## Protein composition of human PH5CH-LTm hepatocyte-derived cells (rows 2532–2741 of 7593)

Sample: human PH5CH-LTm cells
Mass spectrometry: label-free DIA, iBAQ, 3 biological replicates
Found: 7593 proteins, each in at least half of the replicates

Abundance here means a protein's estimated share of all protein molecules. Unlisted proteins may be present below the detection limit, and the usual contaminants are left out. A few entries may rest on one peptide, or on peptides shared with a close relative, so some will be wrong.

{"rank": 2532, "gene_name": "STAG2", "protein": "Cohesin subunit SA-2", "share (ppm)": 19}
{"rank": 2533, "gene_name": "ABCB1", "protein": "ATP-dependent translocase ABCB1", "share (ppm)": 19}
{"rank": 2534, "gene_name": "GSDME", "protein": "Gasdermin-E", "share (ppm)": 19}
{"rank": 2535, "gene_name": "ACACA", "protein": "Acetyl-CoA carboxylase 1", "share (ppm)": 19}
{"rank": 2536, "gene_name": "NCSTN", "protein": "Nicastrin", "share (ppm)": 19}
{"rank": 2537, "gene_name": "PIN4", "protein": "Peptidyl-prolyl cis-trans isomerase NIMA-interacting 4", "share (ppm)": 19}
{"rank": 2538, "gene_name": "AURKA", "protein": "Aurora kinase A", "share (ppm)": 19}
{"rank": 2539, "gene_name": "IMPDH1", "protein": "Inosine-5'-monophosphate dehydrogenase 1", "share (ppm)": 19}
{"rank": 2540, "gene_name": "RANBP2", "protein": "E3 SUMO-protein ligase RanBP2", "share (ppm)": 19}
{"rank": 2541, "gene_name": "GLG1", "protein": "Golgi apparatus protein 1", "share (ppm)": 19}
{"rank": 2542, "gene_name": "TTC4", "protein": "Tetratricopeptide repeat protein 4", "share (ppm)": 19}
{"rank": 2543, "gene_name": "RPRD1A", "protein": "Regulation of nuclear pre-mRNA domain-containing protein 1A", "share (ppm)": 19}
{"rank": 2544, "gene_name": "NUDT2", "protein": "Bis(5'-nucleosyl)-tetraphosphatase [asymmetrical]", "share (ppm)": 19}
{"rank": 2545, "gene_name": "PPAN", "protein": "Suppressor of SWI4 1 homolog", "share (ppm)": 19}
{"rank": 2546, "gene_name": "PUM3", "protein": "Pumilio homolog 3", "share (ppm)": 19}
{"rank": 2547, "gene_name": "PKN2", "protein": "Serine/threonine-protein kinase N2", "share (ppm)": 19}
{"rank": 2548, "gene_name": "ATP2B1", "protein": "Plasma membrane calcium-transporting ATPase 1", "share (ppm)": 19}
{"rank": 2549, "gene_name": "DDX54", "protein": "ATP-dependent RNA helicase DDX54", "share (ppm)": 19}
{"rank": 2550, "gene_name": "HDGFL2", "protein": "Hepatoma-derived growth factor-related protein 2", "share (ppm)": 19}
{"rank": 2551, "gene_name": "POLD2", "protein": "DNA polymerase delta subunit 2", "share (ppm)": 19}
{"rank": 2552, "gene_name": "RABGGTB", "protein": "Geranylgeranyl transferase type-2 subunit beta", "share (ppm)": 19}
{"rank": 2553, "gene_name": "RBFOX2", "protein": "RNA binding protein fox-1 homolog 2", "share (ppm)": 19}
{"rank": 2554, "gene_name": "SEC16A", "protein": "Protein transport protein Sec16A", "share (ppm)": 19}
{"rank": 2555, "gene_name": "TRMT2A", "protein": "tRNA (uracil-5-)-methyltransferase homolog A", "share (ppm)": 19}
{"rank": 2556, "gene_name": "ELP1", "protein": "Elongator complex protein 1", "share (ppm)": 19}
{"rank": 2557, "gene_name": "IGFBP7", "protein": "Insulin-like growth factor-binding protein 7", "share (ppm)": 19}
{"rank": 2558, "gene_name": "POLD3", "protein": "DNA polymerase delta subunit 3", "share (ppm)": 19}
{"rank": 2559, "gene_name": "IMP3", "protein": "U3 small nucleolar ribonucleoprotein protein IMP3", "share (ppm)": 19}
{"rank": 2560, "gene_name": "TRNT1", "protein": "CCA tRNA nucleotidyltransferase 1, mitochondrial", "share (ppm)": 19}
{"rank": 2561, "gene_name": "SREK1", "protein": "Splicing regulatory glutamine/lysine-rich protein 1", "share (ppm)": 19}
{"rank": 2562, "gene_name": "PUM1", "protein": "Pumilio homolog 1", "share (ppm)": 19}
{"rank": 2563, "gene_name": "CCDC22", "protein": "Coiled-coil domain-containing protein 22", "share (ppm)": 19}
{"rank": 2564, "gene_name": "MAD1L1", "protein": "Mitotic spindle assembly checkpoint protein MAD1", "share (ppm)": 19}
{"rank": 2565, "gene_name": "HAGH", "protein": "Hydroxyacylglutathione hydrolase, mitochondrial", "share (ppm)": 19}
{"rank": 2566, "gene_name": "SRP19", "protein": "Signal recognition particle 19 kDa protein", "share (ppm)": 19}
{"rank": 2567, "gene_name": "RAP2B", "protein": "Ras-related protein Rap-2b", "share (ppm)": 19}
{"rank": 2568, "gene_name": "RTL8C", "protein": "Retrotransposon Gag-like protein 8C", "share (ppm)": 19}
{"rank": 2569, "gene_name": "SLTM", "protein": "SAFB-like transcription modulator", "share (ppm)": 19}
{"rank": 2570, "gene_name": "NFS1", "protein": "Cysteine desulfurase", "share (ppm)": 19}
{"rank": 2571, "gene_name": "GEMIN6", "protein": "Gem-associated protein 6", "share (ppm)": 19}
{"rank": 2572, "gene_name": "BLOC1S3", "protein": "Biogenesis of lysosome-related organelles complex 1 subunit 3", "share (ppm)": 18}
{"rank": 2573, "gene_name": "ZFYVE16", "protein": "Zinc finger FYVE domain-containing protein 16", "share (ppm)": 18}
{"rank": 2574, "gene_name": "ERBIN", "protein": "Erbin", "share (ppm)": 18}
{"rank": 2575, "gene_name": "STAM", "protein": "Signal transducing adapter molecule 1", "share (ppm)": 18}
{"rank": 2576, "gene_name": "POLA2", "protein": "DNA polymerase alpha subunit B", "share (ppm)": 18}
{"rank": 2577, "gene_name": "KIFC1", "protein": "Kinesin-like protein KIFC1", "share (ppm)": 18}
{"rank": 2578, "gene_name": "SEPTIN8", "protein": "Septin-8", "share (ppm)": 18}
{"rank": 2579, "gene_name": "BPNT2", "protein": "Golgi-resident adenosine 3',5'-bisphosphate 3'-phosphatase", "share (ppm)": 18}
{"rank": 2580, "gene_name": "CTTNBP2NL", "protein": "CTTNBP2 N-terminal-like protein", "share (ppm)": 18}
{"rank": 2581, "gene_name": "POLR2I", "protein": "DNA-directed RNA polymerase II subunit RPB9", "share (ppm)": 18}
{"rank": 2582, "gene_name": "LSM14B", "protein": "Protein LSM14 homolog B", "share (ppm)": 18}
{"rank": 2583, "gene_name": "C1orf52", "protein": "UPF0690 protein C1orf52", "share (ppm)": 18}
{"rank": 2584, "gene_name": "ADAM10", "protein": "Disintegrin and metalloproteinase domain-containing protein 10", "share (ppm)": 18}
{"rank": 2585, "gene_name": "NFYB", "protein": "Nuclear transcription factor Y subunit beta", "share (ppm)": 18}
{"rank": 2586, "gene_name": "SPAG9", "protein": "C-Jun-amino-terminal kinase-interacting protein 4", "share (ppm)": 18}
{"rank": 2587, "gene_name": "RBMS1", "protein": "RNA-binding motif, single-stranded-interacting protein 1", "share (ppm)": 18}
{"rank": 2588, "gene_name": "GSTM3", "protein": "Glutathione S-transferase Mu 3", "share (ppm)": 18}
{"rank": 2589, "gene_name": "OSGEP", "protein": "tRNA N6-adenosine threonylcarbamoyltransferase", "share (ppm)": 18}
{"rank": 2590, "gene_name": "PLCB3", "protein": "1-phosphatidylinositol 4,5-bisphosphate phosphodiesterase beta-3", "share (ppm)": 18}
{"rank": 2591, "gene_name": "NGDN", "protein": "Neuroguidin", "share (ppm)": 18}
{"rank": 2592, "gene_name": "POLR2A", "protein": "DNA-directed RNA polymerase II subunit RPB1", "share (ppm)": 18}
{"rank": 2593, "gene_name": "DCAF16", "protein": "DDB1- and CUL4-associated factor 16", "share (ppm)": 18}
{"rank": 2594, "gene_name": "TRAPPC2L", "protein": "Trafficking protein particle complex subunit 2-like protein", "share (ppm)": 18}
{"rank": 2595, "gene_name": "DNTTIP2", "protein": "Deoxynucleotidyltransferase terminal-interacting protein 2", "share (ppm)": 18}
{"rank": 2596, "gene_name": "STX12", "protein": "Syntaxin-12", "share (ppm)": 18}
{"rank": 2597, "gene_name": "CDC123", "protein": "Translation initiation factor eIF2 assembly protein", "share (ppm)": 18}
{"rank": 2598, "gene_name": "MPZL1", "protein": "Myelin protein zero-like protein 1", "share (ppm)": 18}
{"rank": 2599, "gene_name": "NIP7", "protein": "60S ribosome subunit biogenesis protein NIP7 homolog", "share (ppm)": 18}
{"rank": 2600, "gene_name": "PLS1", "protein": "Plastin-1", "share (ppm)": 18}
{"rank": 2601, "gene_name": "SRC", "protein": "Proto-oncogene tyrosine-protein kinase Src", "share (ppm)": 18}
{"rank": 2602, "gene_name": "TST", "protein": "Thiosulfate sulfurtransferase", "share (ppm)": 18}
{"rank": 2603, "gene_name": "MORF4L1", "protein": "Mortality factor 4-like protein 1", "share (ppm)": 18}
{"rank": 2604, "gene_name": "THY1", "protein": "Thy-1 membrane glycoprotein", "share (ppm)": 18}
{"rank": 2605, "gene_name": "RRP9", "protein": "U3 small nucleolar RNA-interacting protein 2", "share (ppm)": 18}
{"rank": 2606, "gene_name": "PARVB", "protein": "Beta-parvin", "share (ppm)": 18}
{"rank": 2607, "gene_name": "THOC6", "protein": "THO complex subunit 6", "share (ppm)": 18}
{"rank": 2608, "gene_name": "DNAJC10", "protein": "DnaJ homolog subfamily C member 10", "share (ppm)": 18}
{"rank": 2609, "gene_name": "TRUB1", "protein": "Pseudouridylate synthase TRUB1", "share (ppm)": 18}
{"rank": 2610, "gene_name": "DLG1", "protein": "Disks large homolog 1", "share (ppm)": 18}
{"rank": 2611, "gene_name": "GGA2", "protein": "ADP-ribosylation factor-binding protein GGA2", "share (ppm)": 18}
{"rank": 2612, "gene_name": "RPP38", "protein": "Ribonuclease P protein subunit p38", "share (ppm)": 18}
{"rank": 2613, "gene_name": "FKBP11", "protein": "Peptidyl-prolyl cis-trans isomerase FKBP11", "share (ppm)": 18}
{"rank": 2614, "gene_name": "ANXA8", "protein": "Annexin A8", "share (ppm)": 18}
{"rank": 2615, "gene_name": "CNOT2", "protein": "CCR4-NOT transcription complex subunit 2", "share (ppm)": 18}
{"rank": 2616, "gene_name": "ZWINT", "protein": "Outer kinetochore KNL1 complex subunit ZWINT", "share (ppm)": 18}
{"rank": 2617, "gene_name": "EMC8", "protein": "ER membrane protein complex subunit 8", "share (ppm)": 18}
{"rank": 2618, "gene_name": "ELP3", "protein": "Elongator complex protein 3", "share (ppm)": 18}
{"rank": 2619, "gene_name": "ARL6IP4", "protein": "ADP-ribosylation factor-like protein 6-interacting protein 4", "share (ppm)": 18}
{"rank": 2620, "gene_name": "ISCA2", "protein": "Iron-sulfur cluster assembly 2 homolog, mitochondrial", "share (ppm)": 18}
{"rank": 2621, "gene_name": "TAF9", "protein": "Transcription initiation factor TFIID subunit 9", "share (ppm)": 18}
{"rank": 2622, "gene_name": "FNBP1", "protein": "Formin-binding protein 1", "share (ppm)": 18}
{"rank": 2623, "gene_name": "YY1", "protein": "Transcriptional repressor protein YY1", "share (ppm)": 18}
{"rank": 2624, "gene_name": "TAGLN3", "protein": "Transgelin-3", "share (ppm)": 18}
{"rank": 2625, "gene_name": "TMEM223", "protein": "Transmembrane protein 223", "share (ppm)": 18}
{"rank": 2626, "gene_name": "INA", "protein": "Alpha-internexin", "share (ppm)": 18}
{"rank": 2627, "gene_name": "TUBA1C", "protein": "Tubulin alpha-1C chain", "share (ppm)": 18}
{"rank": 2628, "gene_name": "WRNIP1", "protein": "ATPase WRNIP1", "share (ppm)": 18}
{"rank": 2629, "gene_name": "WASL", "protein": "Actin nucleation-promoting factor WASL", "share (ppm)": 18}
{"rank": 2630, "gene_name": "MALSU1", "protein": "Mitochondrial assembly of ribosomal large subunit protein 1", "share (ppm)": 18}
{"rank": 2631, "gene_name": "TIMM22", "protein": "Mitochondrial import inner membrane translocase subunit Tim22", "share (ppm)": 18}
{"rank": 2632, "gene_name": "RAB23", "protein": "Ras-related protein Rab-23", "share (ppm)": 18}
{"rank": 2633, "gene_name": "GTF3C4", "protein": "General transcription factor 3C polypeptide 4", "share (ppm)": 18}
{"rank": 2634, "gene_name": "TMEM214", "protein": "Transmembrane protein 214", "share (ppm)": 18}
{"rank": 2635, "gene_name": "CDCA5", "protein": "Sororin", "share (ppm)": 18}
{"rank": 2636, "gene_name": "TACC3", "protein": "Transforming acidic coiled-coil-containing protein 3", "share (ppm)": 18}
{"rank": 2637, "gene_name": "FAHD1", "protein": "Oxaloacetate tautomerase FAHD1, mitochondrial", "share (ppm)": 18}
{"rank": 2638, "gene_name": "MICOS10", "protein": "MICOS complex subunit MIC10", "share (ppm)": 18}
{"rank": 2639, "gene_name": "CLPB", "protein": "Mitochondrial disaggregase", "share (ppm)": 18}
{"rank": 2640, "gene_name": "MTHFS", "protein": "5-formyltetrahydrofolate cyclo-ligase", "share (ppm)": 18}
{"rank": 2641, "gene_name": "CCDC93", "protein": "Coiled-coil domain-containing protein 93", "share (ppm)": 18}
{"rank": 2642, "gene_name": "RPS6KA3", "protein": "Ribosomal protein S6 kinase alpha-3", "share (ppm)": 18}
{"rank": 2643, "gene_name": "HACD2", "protein": "Very-long-chain (3R)-3-hydroxyacyl-CoA dehydratase 2", "share (ppm)": 18}
{"rank": 2644, "gene_name": "NDUFS7", "protein": "NADH dehydrogenase [ubiquinone] iron-sulfur protein 7, mitochondrial", "share (ppm)": 18}
{"rank": 2645, "gene_name": "TBCC", "protein": "Tubulin-specific chaperone C", "share (ppm)": 18}
{"rank": 2646, "gene_name": "FUNDC2", "protein": "FUN14 domain-containing protein 2", "share (ppm)": 18}
{"rank": 2647, "gene_name": "C9orf78", "protein": "Splicing factor C9orf78", "share (ppm)": 18}
{"rank": 2648, "gene_name": "PDCD11", "protein": "Protein RRP5 homolog", "share (ppm)": 18}
{"rank": 2649, "gene_name": "ITGA5", "protein": "Integrin alpha-5", "share (ppm)": 18}
{"rank": 2650, "gene_name": "GAPVD1", "protein": "GTPase-activating protein and VPS9 domain-containing protein 1", "share (ppm)": 18}
{"rank": 2651, "gene_name": "DCAF13", "protein": "DDB1- and CUL4-associated factor 13", "share (ppm)": 18}
{"rank": 2652, "gene_name": "SUMF2", "protein": "Inactive C-alpha-formylglycine-generating enzyme 2", "share (ppm)": 17}
{"rank": 2653, "gene_name": "TIMM10", "protein": "Mitochondrial import inner membrane translocase subunit Tim10", "share (ppm)": 17}
{"rank": 2654, "gene_name": "SRXN1", "protein": "Sulfiredoxin-1", "share (ppm)": 17}
{"rank": 2655, "gene_name": "DUSP12", "protein": "Dual specificity protein phosphatase 12", "share (ppm)": 17}
{"rank": 2656, "gene_name": "AKAP8", "protein": "A-kinase anchor protein 8", "share (ppm)": 17}
{"rank": 2657, "gene_name": "SPC25", "protein": "Kinetochore protein Spc25", "share (ppm)": 17}
{"rank": 2658, "gene_name": "SMAP1", "protein": "Stromal membrane-associated protein 1", "share (ppm)": 17}
{"rank": 2659, "gene_name": "SEC24D", "protein": "Protein transport protein Sec24D", "share (ppm)": 17}
{"rank": 2660, "gene_name": "TOE1", "protein": "Target of EGR1 protein 1", "share (ppm)": 17}
{"rank": 2661, "gene_name": "SLC16A3", "protein": "Monocarboxylate transporter 4", "share (ppm)": 17}
{"rank": 2662, "gene_name": "NDUFAF4", "protein": "NADH dehydrogenase [ubiquinone] 1 alpha subcomplex assembly factor 4", "share (ppm)": 17}
{"rank": 2663, "gene_name": "CASP7", "protein": "Caspase-7", "share (ppm)": 17}
{"rank": 2664, "gene_name": "NOC2L", "protein": "Nucleolar complex protein 2 homolog", "share (ppm)": 17}
{"rank": 2665, "gene_name": "LACTB", "protein": "Serine beta-lactamase-like protein LACTB, mitochondrial", "share (ppm)": 17}
{"rank": 2666, "gene_name": "LNPK", "protein": "Endoplasmic reticulum junction formation protein lunapark", "share (ppm)": 17}
{"rank": 2667, "gene_name": "DHPS", "protein": "Deoxyhypusine synthase", "share (ppm)": 17}
{"rank": 2668, "gene_name": "FBXL18", "protein": "F-box/LRR-repeat protein 18", "share (ppm)": 17}
{"rank": 2669, "gene_name": "TRMT61A", "protein": "tRNA (adenine(58)-N(1))-methyltransferase catalytic subunit TRMT61A", "share (ppm)": 17}
{"rank": 2670, "gene_name": "PSMG3", "protein": "Proteasome assembly chaperone 3", "share (ppm)": 17}
{"rank": 2671, "gene_name": "LYRM4", "protein": "LYR motif-containing protein 4", "share (ppm)": 17}
{"rank": 2672, "gene_name": "EXOSC5", "protein": "Exosome complex component RRP46", "share (ppm)": 17}
{"rank": 2673, "gene_name": "POGLUT1", "protein": "Protein O-glucosyltransferase 1", "share (ppm)": 17}
{"rank": 2674, "gene_name": "HDHD5", "protein": "Haloacid dehalogenase-like hydrolase domain-containing 5", "share (ppm)": 17}
{"rank": 2675, "gene_name": "ARPP19", "protein": "cAMP-regulated phosphoprotein 19", "share (ppm)": 17}
{"rank": 2676, "gene_name": "CEP170", "protein": "Centrosomal protein of 170 kDa", "share (ppm)": 17}
{"rank": 2677, "gene_name": "PCK2", "protein": "Phosphoenolpyruvate carboxykinase [GTP], mitochondrial", "share (ppm)": 17}
{"rank": 2678, "gene_name": "PDPR", "protein": "Pyruvate dehydrogenase phosphatase regulatory subunit, mitochondrial", "share (ppm)": 17}
{"rank": 2679, "gene_name": "RRP1", "protein": "Ribosomal RNA processing protein 1 homolog A", "share (ppm)": 17}
{"rank": 2680, "gene_name": "SZRD1", "protein": "SUZ RNA-binding domain-containing", "share (ppm)": 17}
{"rank": 2681, "gene_name": "SGPL1", "protein": "Sphingosine-1-phosphate lyase 1", "share (ppm)": 17}
{"rank": 2682, "gene_name": "ABI1", "protein": "Abl interactor 1", "share (ppm)": 17}
{"rank": 2683, "gene_name": "RAC2", "protein": "Ras-related C3 botulinum toxin substrate 2", "share (ppm)": 17}
{"rank": 2684, "gene_name": "GNA13", "protein": "Guanine nucleotide-binding protein subunit alpha-13", "share (ppm)": 17}
{"rank": 2685, "gene_name": "PPP2R1B", "protein": "Serine/threonine-protein phosphatase 2A 65 kDa regulatory subunit A beta isoform", "share (ppm)": 17}
{"rank": 2686, "gene_name": "POMK", "protein": "Protein O-mannose kinase", "share (ppm)": 17}
{"rank": 2687, "gene_name": "COA6", "protein": "Cytochrome c oxidase assembly factor 6 homolog", "share (ppm)": 17}
{"rank": 2688, "gene_name": "DHX8", "protein": "ATP-dependent RNA helicase DHX8", "share (ppm)": 17}
{"rank": 2689, "gene_name": "ROCK2", "protein": "Rho-associated protein kinase 2", "share (ppm)": 17}
{"rank": 2690, "gene_name": "DCUN1D1", "protein": "DCN1-like protein 1", "share (ppm)": 17}
{"rank": 2691, "gene_name": "CDK7", "protein": "Cyclin-dependent kinase 7", "share (ppm)": 17}
{"rank": 2692, "gene_name": "ALDH1B1", "protein": "Aldehyde dehydrogenase X, mitochondrial", "share (ppm)": 17}
{"rank": 2693, "gene_name": "SPART", "protein": "Spartin", "share (ppm)": 17}
{"rank": 2694, "gene_name": "GID8", "protein": "Glucose-induced degradation protein 8 homolog", "share (ppm)": 17}
{"rank": 2695, "gene_name": "POFUT1", "protein": "GDP-fucose protein O-fucosyltransferase 1", "share (ppm)": 17}
{"rank": 2696, "gene_name": "DCXR", "protein": "L-xylulose reductase", "share (ppm)": 17}
{"rank": 2697, "gene_name": "MBOAT7", "protein": "Membrane-bound acylglycerophosphatidylinositol O-acyltransferase MBOAT7", "share (ppm)": 17}
{"rank": 2698, "gene_name": "FYTTD1", "protein": "UAP56-interacting factor", "share (ppm)": 17}
{"rank": 2699, "gene_name": "RPF2", "protein": "Ribosome production factor 2 homolog", "share (ppm)": 17}
{"rank": 2700, "gene_name": "PCYT1A", "protein": "Choline-phosphate cytidylyltransferase A", "share (ppm)": 17}
{"rank": 2701, "gene_name": "CDKAL1", "protein": "Threonylcarbamoyladenosine tRNA methylthiotransferase", "share (ppm)": 17}
{"rank": 2702, "gene_name": "SPATS2L", "protein": "SPATS2-like protein", "share (ppm)": 17}
{"rank": 2703, "gene_name": "TOM1L2", "protein": "TOM1-like protein 2", "share (ppm)": 17}
{"rank": 2704, "gene_name": "FAM136A", "protein": "Protein FAM136A", "share (ppm)": 17}
{"rank": 2705, "gene_name": "FN1", "protein": "Fibronectin", "share (ppm)": 17}
{"rank": 2706, "gene_name": "RBBP5", "protein": "Retinoblastoma-binding protein 5", "share (ppm)": 17}
{"rank": 2707, "gene_name": "ACBD6", "protein": "Acyl-CoA-binding domain-containing protein 6", "share (ppm)": 17}
{"rank": 2708, "gene_name": "DYNLRB1", "protein": "Dynein light chain roadblock-type 1", "share (ppm)": 17}
{"rank": 2709, "gene_name": "NACC1", "protein": "Nucleus accumbens-associated protein 1", "share (ppm)": 17}
{"rank": 2710, "gene_name": "SEC24B", "protein": "Protein transport protein Sec24B", "share (ppm)": 17}
{"rank": 2711, "gene_name": "TSPO", "protein": "Translocator protein", "share (ppm)": 17}
{"rank": 2712, "gene_name": "MTCL1", "protein": "Microtubule cross-linking factor 1", "share (ppm)": 17}
{"rank": 2713, "gene_name": "PYCR3", "protein": "Pyrroline-5-carboxylate reductase 3", "share (ppm)": 17}
{"rank": 2714, "gene_name": "SEH1L", "protein": "Nucleoporin SEH1", "share (ppm)": 17}
{"rank": 2715, "gene_name": "MOB1A", "protein": "MOB kinase activator 1A", "share (ppm)": 17}
{"rank": 2716, "gene_name": "SMAD3", "protein": "Mothers against decapentaplegic homolog 3", "share (ppm)": 17}
{"rank": 2717, "gene_name": "OCIAD2", "protein": "OCIA domain-containing protein 2", "share (ppm)": 17}
{"rank": 2718, "gene_name": "COX17", "protein": "Cytochrome c oxidase copper chaperone", "share (ppm)": 17}
{"rank": 2719, "gene_name": "ADD3", "protein": "Gamma-adducin", "share (ppm)": 17}
{"rank": 2720, "gene_name": "CORO7", "protein": "Coronin-7", "share (ppm)": 17}
{"rank": 2721, "gene_name": "RPUSD3", "protein": "Mitochondrial mRNA pseudouridine synthase RPUSD3", "share (ppm)": 17}
{"rank": 2722, "gene_name": "SCAMP1", "protein": "Secretory carrier-associated membrane protein 1", "share (ppm)": 17}
{"rank": 2723, "gene_name": "PRPF38B", "protein": "Pre-mRNA-splicing factor 38B", "share (ppm)": 17}
{"rank": 2724, "gene_name": "GTF2A1", "protein": "Transcription initiation factor IIA subunit 1", "share (ppm)": 17}
{"rank": 2725, "gene_name": "AFAP1", "protein": "Actin filament-associated protein 1", "share (ppm)": 17}
{"rank": 2726, "gene_name": "MLPH", "protein": "Melanophilin", "share (ppm)": 17}
{"rank": 2727, "gene_name": "MTCH1", "protein": "Mitochondrial carrier homolog 1", "share (ppm)": 16}
{"rank": 2728, "gene_name": "LMCD1", "protein": "LIM and cysteine-rich domains protein 1", "share (ppm)": 16}
{"rank": 2729, "gene_name": "RSL24D1", "protein": "Probable ribosome biogenesis protein RLP24", "share (ppm)": 16}
{"rank": 2730, "gene_name": "ARMC1", "protein": "Armadillo repeat-containing protein 1", "share (ppm)": 16}
{"rank": 2731, "gene_name": "GOLM1", "protein": "Golgi membrane protein 1", "share (ppm)": 16}
{"rank": 2732, "gene_name": "EXOC7", "protein": "Exocyst complex component 7", "share (ppm)": 16}
{"rank": 2733, "gene_name": "ZCCHC8", "protein": "Zinc finger CCHC domain-containing protein 8", "share (ppm)": 16}
{"rank": 2734, "gene_name": "UBASH3B", "protein": "Ubiquitin-associated and SH3 domain-containing protein B", "share (ppm)": 16}
{"rank": 2735, "gene_name": "HSP90AB4P", "protein": "Putative heat shock protein HSP 90-beta 4", "share (ppm)": 16}
{"rank": 2736, "gene_name": "IGF2R", "protein": "Cation-independent mannose-6-phosphate receptor", "share (ppm)": 16}
{"rank": 2737, "gene_name": "AACS", "protein": "Acetoacetyl-CoA synthetase", "share (ppm)": 16}
{"rank": 2738, "gene_name": "SPOUT1", "protein": "28S rRNA (uridine-N(3))-methyltransferase", "share (ppm)": 16}
{"rank": 2739, "gene_name": "IER3IP1", "protein": "Immediate early response 3-interacting protein 1", "share (ppm)": 16}
{"rank": 2740, "gene_name": "POLE4", "protein": "DNA polymerase epsilon subunit 4", "share (ppm)": 16}
{"rank": 2741, "gene_name": "TRMT1", "protein": "tRNA (guanine(26)-N(2))-dimethyltransferase", "share (ppm)": 16}